HSP90AB1 (Heat shock protein HSP 90-beta) in Bos taurus

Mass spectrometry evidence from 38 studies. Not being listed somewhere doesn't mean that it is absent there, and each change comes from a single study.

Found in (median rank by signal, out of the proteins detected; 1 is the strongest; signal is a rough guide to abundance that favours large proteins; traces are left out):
- MDBK cells: #11 of 3100 (1 study)
- MDBK cells (Bos taurus with Caprine alphaherpesvirus 1): #11 of 3100 (1 study)
- myoblasts: #17 of 4800 (1 study)
- granulosa cells: #44 of 4100 (1 study)
- cumulus cells: #44 of 2100 (1 study)
- endometrial epithelial cells: #40 of 1700 (1 study)
- corpus luteum: #41 of 1700 (1 study)
- blastocyst: #49 of 2200 (2 studies, 46 to 52)
- arcuate nucleus: #92 of 4300 (1 study)
- testis: #100 of 4400 (1 study)
- anterior pituitary: #110 of 3800 (1 study)
- submandibular gland: #110 of 3100 (1 study)
- rumen epithelium: #100 of 3000 (1 study)
- 8-12 cell embryo: #120 of 1600 (1 study)
- 4-6 cell embryo: #130 of 1600 (1 study)
- kidney: #270 of 5200 (1 study)
- oocytes: #100 of 700 (2 studies, 67 to 130)
- embryo: #160 of 1700 (1 study)
- milk somatic cells: #180 of 1500 (1 study)
- cerebral cortex: #170 of 1200 (1 study)
- vitreous humor: #180 of 1200 (1 study)
- blood serum: #130 of 400 (1 study)
- skeletal muscle: #260 of 940 (1 study)
- longissimus thoracis muscle: #260 of 600 (1 study)
- sperm: #640 of 1700 (3 studies, 610 to 970)

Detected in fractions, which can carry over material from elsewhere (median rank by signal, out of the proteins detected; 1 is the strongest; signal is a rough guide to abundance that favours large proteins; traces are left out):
- BL20 cells, extracellular vesicles (Bos taurus with Theileria annulata): #2 of 810 (1 study)
- vitreous humor, extracellular vesicles: #44 of 970 (1 study)
- rod outer segments, membranes: #130 of 2900 (1 study)
- uterine fluid, extracellular vesicles: #120 of 1600 (2 studies, 84 to 160)
- lens cortex, insoluble fraction: #160 of 1200 (1 study)
- blood serum, filter-retained particles: #160 of 1100 (1 study)
- ovarian medulla, decellularized extracellular matrix: #240 of 2200 (1 study)
- liver, membranes: #160 of 1000 (1 study)
- lens cortex, soluble fraction: #150 of 710 (1 study)
- oviduct, decellularized extracellular matrix: #290 of 2500 (1 study)
- milk, extracellular vesicles: #150 of 500 (1 study)
- endometrium, decellularized extracellular matrix: #410 of 1900 (1 study)
- ovarian cortex, decellularized extracellular matrix: #460 of 1900 (1 study)
- heart, mitochondria: #1000 of 3500 (1 study)

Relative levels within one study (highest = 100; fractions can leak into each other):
- ovarian medulla decellularized extracellular matrix 100, oviduct decellularized extracellular matrix 75, ovarian cortex decellularized extracellular matrix 45, endometrium decellularized extracellular matrix 45

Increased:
- culture medium of knee articular cartilage explants from 1-2-week-old calves | TNFα/IL-6/sIL-6R cytokines vs untreated | 2.8× (n=3)
- small extracellular vesicles isolated by ultracentrifugation from foetal bovine serum | heat inactivation after EV depletion vs no heat inactivation | 2.6× (n=3)
- small extracellular vesicles isolated by ultracentrifugation from foetal bovine serum | heat inactivation after EV depletion vs heat inactivation before EV depletion | 2.4× (n=3)

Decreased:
- corpus luteum of German Fleckvieh dairy cows | estrous cycle day 8-12 vs day 5-7 | 2× (n=8)
- primary bovine myoblast lines derived from skeletal muscle and expanded in culture | conventional differentiation medium vs undifferentiated myoblasts in myoblast medium | 3.3× (n=2)

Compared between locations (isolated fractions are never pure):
- Bos taurus decellularized extracellular matrix | endometrium vs oviduct | 1.6× lower (n=10)
- Bos taurus decellularized extracellular matrix | ovarian cortex vs ovarian medulla | 2.2× lower (n=10)